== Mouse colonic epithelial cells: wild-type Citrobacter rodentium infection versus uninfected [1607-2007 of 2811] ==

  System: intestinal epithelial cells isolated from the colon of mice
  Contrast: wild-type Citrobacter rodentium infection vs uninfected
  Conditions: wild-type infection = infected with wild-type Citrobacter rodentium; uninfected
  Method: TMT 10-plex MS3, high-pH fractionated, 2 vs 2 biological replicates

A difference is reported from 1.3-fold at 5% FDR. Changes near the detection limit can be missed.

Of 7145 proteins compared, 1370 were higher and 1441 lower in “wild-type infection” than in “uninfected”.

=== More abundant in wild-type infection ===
gene_name	protein_id	fold_change
Mettl16	Q5SW15	1.5-fold
Psme3ip1	Q91WE2	1.5-fold
Ptma	P26350	1.5-fold
Lrrk2	Q5S006	1.5-fold
Rnf6	Q9DBU5	1.5-fold
Cwf19l2	Q8BG79	1.5-fold
Cpsf7	Q8BTV2	1.5-fold
Rbmx	Q9WV02	1.5-fold
Atad5	Z4YKQ9	1.5-fold
Pdap1	Q3UHX2	1.5-fold
Pdcd2	A0A0R4J0N5	1.4-fold
Nmd3	Q99L48	1.4-fold
Kifc5b	E9PUA5	1.4-fold
Tma16	Q9CR02	1.4-fold
Sf1	E9Q4Q2	1.4-fold
Exd2	Q8VEG4	1.4-fold
Grwd1	Q810D6	1.4-fold
Junb	P09450	1.4-fold
Rps9	Q6ZWN5	1.4-fold
Hypk	Q9CR41	1.4-fold
Ppm1g	Q61074	1.4-fold
Rps8	P62242	1.4-fold
Med30	Q9CQI9	1.4-fold
Lpin1	Q91ZP3	1.4-fold
Tarbp2	P97473	1.4-fold
Phf8	Q80TJ7	1.4-fold
Sdhaf4	Q8BTE0	1.4-fold
Cttn	Q60598	1.4-fold
Baz1b	Q9Z277	1.4-fold
Arid1a	E9QAQ7	1.4-fold
Mcm5	P49718	1.4-fold
Skil	Q60665	1.4-fold
Nktr	P30415	1.4-fold
Rpl15	Q9CZM2	1.4-fold
Ceacam1	P31809	1.4-fold
Tcf20	Q9EPQ8	1.4-fold
Mycbp	Q9EQS3	1.4-fold
H3c1	P68433	1.4-fold
Trmt10a	E0CZ56	1.4-fold
Med10	Q9CXU0	1.4-fold
Zfand3	Q497H0	1.4-fold
Gnl3l	Q6PGG6	1.4-fold
Wdr19	Q3UGF1	1.4-fold
Hspe1	Q64433	1.4-fold
Ttc4	Q8R3H9	1.4-fold
Gpld1	Q8VCU2	1.4-fold
Calu	O35887	1.4-fold
Eny2	Q9JIX0	1.4-fold
Zc3h15	Q3TIV5	1.4-fold
Phf6	Q9D4J7	1.4-fold
Slc7a6os	Q7TPE5	1.4-fold
Entpd6	Q3U0P5	1.4-fold
Ssr1	Q9CY50	1.4-fold
Slc3a1	Q91WV7	1.4-fold
Taf9	Q8VI33	1.4-fold
Sumf1	E9Q265	1.4-fold
Lss	Q8BLN5	1.4-fold
Snrnp40	Q6PE01	1.4-fold
Epc2	Q8C0I4	1.4-fold
Dcp2	Q9CYC6	1.4-fold
Rpl3	P27659	1.4-fold
Rps11	P62281	1.4-fold
Rpl14	Q9CR57	1.4-fold
Qsox2	Q3TMX7	1.4-fold
Gna14	P30677	1.4-fold
Zfp91	Q62511	1.4-fold
Rps16	P14131	1.4-fold
Atn1	O35126	1.4-fold
Wdr33	Q8K4P0	1.4-fold
Orc2	Q60862	1.4-fold
Sfr1	Q8BP27	1.4-fold
Secisbp2	Q3U1C4	1.4-fold
Eif4enif1	Q9EST3	1.4-fold
Med15	Q3TE00	1.4-fold
Ndc1	Q8VCB1	1.4-fold
Car12	Q8K2J1	1.4-fold
Clu	Q06890	1.4-fold
Itgam	G5E8F1	1.4-fold
Rpl4	Q9D8E6	1.4-fold
Arl6ip1	Q9JKW0	1.4-fold
Bcl11b	Q99PV8	1.4-fold
Ubn1	Q4G0F8	1.4-fold
Akap8	Q9DBR0	1.4-fold
Zfyve16	Q80U44	1.4-fold
Tank	A2AR76	1.4-fold
Hmg20a	Q9DC33	1.4-fold
Dnajc10	Q9DC23	1.4-fold
Lamp2	P17047	1.4-fold
B4galnt1	Q09200	1.4-fold
Pam16	Q9CQV1	1.4-fold
H2-T3	Q05A75	1.4-fold
Entpd7	Q3TCT4	1.4-fold
Sugp1	Q8CH02	1.4-fold
Ddx28	Q9CWT6	1.4-fold
Cox10	Q8CFY5	1.4-fold
Rpl28	P41105	1.4-fold
Pex10	B1AUE5	1.4-fold
Golgb1	E9QAH1	1.4-fold
Arhgef10l	A2AWP8	1.4-fold
Zc3h14	Q8BJ05	1.4-fold
Arl6ip4	Q9JM93	1.4-fold
Jmjd1c	G3UZM1	1.4-fold
Mtg1	Q8R2R6	1.4-fold
Dhrs13	Q5SS80	1.4-fold
Dgcr8	Q9EQM6	1.4-fold
Fam136a	Q9CR98	1.4-fold
Pcf11	G3X9Z4	1.4-fold
Atxn2l	A0A0U1RPL0	1.4-fold
Asxl2	F6WV21	1.4-fold
Mlh1	Q9JK91	1.4-fold
Srpk1	O70551	1.4-fold
Ctps1	P70698	1.4-fold
6430548M08Rik	Q3TA40	1.4-fold
Ahctf1	Q8CJF7	1.4-fold
Dhx38	Q80X98	1.4-fold
Timm10	P62073	1.4-fold
Eif1	P48024	1.4-fold
Eed	A0A5F8MPX8	1.4-fold
Pola2	P33611	1.4-fold
Znf750	Q8BH05	1.4-fold
Wdr74	Q8VCG3	1.4-fold
Nubp1	Q9R060	1.4-fold
Senp6	F6Z9A1	1.4-fold
Zfp871	G5E905	1.4-fold
Sil1	Q9EPK6	1.4-fold
Jade2	Q6ZQF7	1.4-fold
Shroom3	A0A0R4J1H8	1.4-fold
Ssx2ip	Q8VC66	1.4-fold
Clec2h	Q8C1T8	1.4-fold
Ncf1	Q09014	1.4-fold
Tanc1	E9QAF9	1.4-fold
Scaf1	Q5U4C3	1.4-fold
Rpl32	P62911	1.4-fold
Poldip3	Q8BG81	1.4-fold
Dnajc8	Q6NZB0	1.4-fold
Taf10	Q8K0H5	1.4-fold
Retreg1	Q8VE91	1.4-fold
Atp10b	A0A571BEJ2	1.4-fold
Rsrc2	S4R2L4	1.4-fold
Ube2l6	Q9QZU9	1.4-fold
Satb2	Q8VI24	1.4-fold
Q91WE4	Q91WE4	1.4-fold
Slc13a2	Q9ES88	1.4-fold
Gpatch8	A2A6A1	1.4-fold
P4hb	P09103	1.4-fold
Lrig1	P70193	1.4-fold
Med22	A2ALA4	1.4-fold
Meaf6	Q2VPQ9	1.4-fold
Zfp638	A0A0N4SV80	1.4-fold
Ahdc1	Q6PAL7	1.4-fold
Usf1	Q61069	1.4-fold
H1-3	P43277	1.4-fold
Gpatch2	Q7TQC7	1.4-fold
Thrap3	Q569Z6	1.4-fold
Taf7	Q9R1C0	1.4-fold
Ncaph2	E9PY48	1.4-fold
Pcsk5	Q04592	1.4-fold
Ppie	Q9QZH3	1.4-fold
Atad2b	E9Q166	1.4-fold
Ylpm1	D3YWX2	1.4-fold
Sec61a1	P61620	1.4-fold
Rbm6	S4R1W5	1.4-fold
Jpt2	Q6PGH2	1.4-fold
Atrx	Q61687	1.4-fold
Uimc1	Q5U5Q9	1.4-fold
Ifit3b	E9PV48	1.4-fold
Dpy30	Q99LT0	1.4-fold
Ppp1r10	Q80W00	1.4-fold
Med7	F2Z3X8	1.4-fold
Isg20l2	A0A0R4J0R3	1.4-fold
Rps27a	P62983	1.4-fold
Rps26	P62855	1.4-fold
Nagpa	Q8BJ48	1.4-fold
Rwdd4	Q9CPR1	1.4-fold
Pfdn6	Q03958	1.4-fold
Med28	Q920D3	1.4-fold
Rps28	G3UYV7	1.4-fold
Vma22	Q8VE99	1.4-fold
Dhrs3	O88876	1.4-fold
Ttc17	E9PVB5	1.4-fold
Mterf4	Q8BVN4	1.4-fold
Ankrd50	F7BE84	1.4-fold
B3gnt3	Q5JCS9	1.4-fold
Pnn	Q3TUQ5	1.4-fold
Washc2	Q6PGL7	1.4-fold
Ankle2	Q6P1H6	1.4-fold
Ttc27	Q8CD92	1.4-fold
Rps5	P97461	1.4-fold
Sc5d	O88822	1.4-fold
Rps24	P62849	1.4-fold
Hmgcs1	Q8JZK9	1.4-fold
Prmt3	Q922H1	1.4-fold
Nup62	Q63850	1.4-fold
Triap1	Q9D8Z2	1.4-fold
Nsun4	Q9CZ57	1.4-fold
Epc1	Q8C9X6	1.4-fold
Pex13	Q9D0K1	1.4-fold
Mau2	Z4YNA3	1.4-fold
Hmces	Q8R1M0	1.4-fold
Mrpl12	Q9DB15	1.4-fold

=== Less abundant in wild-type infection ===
gene_name	protein_id	fold_change
As3mt	Q91WU5	1.5-fold
Tubb6	Q922F4	1.5-fold
Igkv4-55	A0A0B4J1I9	1.5-fold
2210010C04Rik	Q9CPN9	1.5-fold
Cables1	Q9ESJ1	1.5-fold
Slc5a6	Q5U4D8	1.5-fold
Mtap	Q9CQ65	1.5-fold
Dcxr	Q91X52	1.5-fold
Nudt2	P56380	1.5-fold
Dhx57	Q6P5D3	1.5-fold
Tax1bp3	Q9DBG9	1.5-fold
Calcoco1	E9Q7U2	1.5-fold
Mapre2	D3YYK8	1.5-fold
Gdpgp1	Q3TLS3	1.5-fold
Mtarc2	Q922Q1	1.5-fold
Wdr24	Q8CFJ9	1.5-fold
Ndufb4	Q9CQC7	1.5-fold
Cmpk2	Q3U5Q7	1.5-fold
Dop1b	Q3UHQ6	1.5-fold
Prr15l	Q8JZM2	1.5-fold
Idh3a	A0A1L1STE6	1.5-fold
Hba-a1	Q91VB8	1.5-fold
Sdhc	Q9CZB0	1.5-fold
Pank4	Q80YV4	1.5-fold
Pcmt1	E0CYV0	1.5-fold
Hbb-bs	A8DUK4	1.5-fold
Ndufs3	Q9DCT2	1.5-fold
Ndrg2	Q9QYG0	1.5-fold
Etfa	Q99LC5	1.5-fold
Cmpk1	Q9DBP5	1.5-fold
Sdha	Q8K2B3	1.5-fold
Wdr91	S4R1X1	1.5-fold
Ptpre	A0A1B0GRT6	1.5-fold
Mfap2	Q99PM0	1.5-fold
Atp6v1d	P57746	1.5-fold
Ppp1r13l	Q5I1X5	1.5-fold
Dipk1a	Q9D6I7	1.5-fold
Gatd3	Q9D172	1.5-fold
Mapk3	Q63844	1.5-fold
Auh	A0A0R4J023	1.5-fold
Niban2	Q8R1F1	1.5-fold
Hadha	Q8BMS1	1.5-fold
Mdp1	Q9D967	1.5-fold
Ptgr1	Q91YR9	1.5-fold
Scly	A0A0R4J069	1.5-fold
Q5EBG8	Q5EBG8	1.5-fold
Ngef	Q8CHT1	1.5-fold
Mmrn2	A6H6E2	1.5-fold
Pakap	A2API8	1.5-fold
Dhrs1	Q99L04	1.5-fold
Lims1	E9QP62	1.5-fold
Sytl1	A2AE94	1.5-fold
Frmd8	Q3UFK8	1.5-fold
Septin7	E9Q1G8	1.5-fold
Islr	Q6GU68	1.5-fold
Inpp5j	P59644	1.5-fold
Xpo6	Q924Z6	1.5-fold
Serpina1d	Q00897	1.5-fold
Vps35	Q9EQH3	1.5-fold
Sirt4	Q8R216	1.5-fold
Samhd1	Q60710	1.5-fold
Fkbp1a	P26883	1.5-fold
Alcam	E9Q3Q6	1.5-fold
Chdh	Q8BJ64	1.5-fold
Gng12	A0A0N4SW28	1.5-fold
Ehd1	Q9WVK4	1.5-fold
Cavin1	O54724	1.5-fold
Nceh1	Q8BLF1	1.5-fold
Anxa7	Q07076	1.5-fold
Dynll2	Q9D0M5	1.5-fold
Gnpnat1	Q9JK38	1.5-fold
Mccc2	Q3ULD5	1.5-fold
Mmp2	P33434	1.5-fold
Sparcl1	P70663	1.5-fold
Angel2	Q8K1C0	1.5-fold
Eef1akmt2	Q9D853	1.5-fold
Cpt2	P52825	1.5-fold
Tacc2	E9Q8T1	1.5-fold
Isoc2a	P85094	1.5-fold
Prxl2a	Q9CYH2	1.5-fold
Coq8a	Q60936	1.5-fold
Avl9	Q80U56	1.5-fold
Mab21l4	Q8CEZ4	1.5-fold
Dync1i2	A2BFF8	1.5-fold
Galns	Q8CC47	1.5-fold
Atp5mk	Q78IK2	1.5-fold
Syne2	Q6ZWQ0	1.5-fold
Ndufb9	Q9CQJ8	1.5-fold
Ndufs1	Q91VD9	1.5-fold
Aprt	P08030	1.5-fold
Fbxo6	Q9QZN4	1.5-fold
Gna13	P27601	1.5-fold
Impa2	Q91UZ5	1.5-fold
Ech1	O35459	1.5-fold
Nit2	Q9JHW2	1.5-fold
Pacs1	Q8K212	1.4-fold
Rmdn2	A0A286YCZ2	1.4-fold
Decr1	Q9CQ62	1.4-fold
Ado	Q6PDY2	1.4-fold
Inpp5d	Q9ES52	1.4-fold
Msrb2	Q78J03	1.4-fold
Cox6c	Q9CPQ1	1.4-fold
Lama5	Q61001	1.4-fold
Vil1	Q62468	1.4-fold
Bckdha	Q3U3J1	1.4-fold
Pdcd6	P12815	1.4-fold
Lrrc57	Q9D1G5	1.4-fold
Vps25	Q9CQ80	1.4-fold
Dbn1	Q9QXS6	1.4-fold
C8g	Q9DAC2	1.4-fold
Osbpl2	Q8BX94	1.4-fold
Gca	Q8VC88	1.4-fold
Idh3b	Q91VA7	1.4-fold
Asap2	Q7SIG6	1.4-fold
Ccdc22	Q9JIG7	1.4-fold
Kank2	Q8BX02	1.4-fold
Akr1c12	Q9JLI0	1.4-fold
Snx6	Q6P8X1	1.4-fold
Nek7	Q9ES74	1.4-fold
Lrba	E9Q3Y4	1.4-fold
Hook3	Q8BUK6	1.4-fold
Ndufaf5	A2APY7	1.4-fold
Ndufaf7	Q9CWG8	1.4-fold
Tcaf2	Q921K8	1.4-fold
Ptpn23	Q6PB44	1.4-fold
Grhpr	Q91Z53	1.4-fold
F13b	Q07968	1.4-fold
Iqgap1	Q9JKF1	1.4-fold
Mtch2	Q791V5	1.4-fold
Anxa11	P97384	1.4-fold
Atp5pb	Q9CQQ7	1.4-fold
Sgsh	Q9EQ08	1.4-fold
Memo1	Q91VH6	1.4-fold
Sirt2	Q8VDQ8	1.4-fold
Pitpna	P53810	1.4-fold
B3GNT2	Q9Z222	1.4-fold
Pdcd4	Q61823	1.4-fold
Dab2	P98078	1.4-fold
Pfas	Q5SUR0	1.4-fold
Hadhb	Q99JY0	1.4-fold
Sh2b1	Q91ZM2	1.4-fold
Kidins220	A0A1Y7VMH7	1.4-fold
Man2b1	O09159	1.4-fold
Kyat3	Q71RI9	1.4-fold
Yars1	Q91WQ3	1.4-fold
Actr3	Q99JY9	1.4-fold
Ccs	Q9WU84	1.4-fold
Snx5	Q9D8U8	1.4-fold
Cwh43	Q91YL7	1.4-fold
Ubxn6	Q99PL6	1.4-fold
Avil	O88398	1.4-fold
Acads	Q07417	1.4-fold
Camk1	Q91YS8	1.4-fold
Gga2	Q6P5E6	1.4-fold
Igkc	P01837	1.4-fold
Azgp1	Q64726	1.4-fold
Commd5	Q8R395	1.4-fold
Uros	P51163	1.4-fold
Hsdl2	Q2TPA8	1.4-fold
Ahcy	P50247	1.4-fold
Lyrm4	Q8K215	1.4-fold
Ubl3	Q9Z2M6	1.4-fold
Pacsin3	Q99JB8	1.4-fold
Fcsk	Q7TMC8	1.4-fold
Esd	Q9R0P3	1.4-fold
Angptl2	Q9R045	1.4-fold
Fntb	D3YWJ4	1.4-fold
Prelp	Q9JK53	1.4-fold
Zfp180	Q6NZI9	1.4-fold
Ndufs7	Q9DC70	1.4-fold
Prune1	Q8BIW1	1.4-fold
Pir	Q9D711	1.4-fold
Septin10	Q8C650	1.4-fold
Coro7	Q9D2V7	1.4-fold
Nampt	Q99KQ4	1.4-fold
Dpp8	Q80YA7	1.4-fold
Ptdss2	Q9Z1X2	1.4-fold
Suclg2	Q9Z2I8	1.4-fold
Nipsnap1	O55125	1.4-fold
Vps54	Q5SPW0	1.4-fold
Csnk2b	P67871	1.4-fold
Krt19	P19001	1.4-fold
Crkl	P47941	1.4-fold
Afg3l2	Q8JZQ2	1.4-fold
Coasy	Q9DBL7	1.4-fold
Birc2	Q62210	1.4-fold
Gcdh	A0A0A0MQ68	1.4-fold
Naaa	Q9D7V9	1.4-fold
Selenop	P70274	1.4-fold
Txnrd3	Q99MD6	1.4-fold
Nudt5	Q9JKX6	1.4-fold
Papss2	O88428	1.4-fold
Mpc1	D3YWY6	1.4-fold
Itpkc	Q7TS72	1.4-fold
Qki	Q9QYS9	1.4-fold
Slc22a23	Q3UHH2	1.4-fold
Comt	O88587	1.4-fold
Q8VE95	Q8VE95	1.4-fold
Gfus	P23591	1.4-fold
Sucla2	Q9Z2I9	1.4-fold
Pacsin2	Q9WVE8	1.4-fold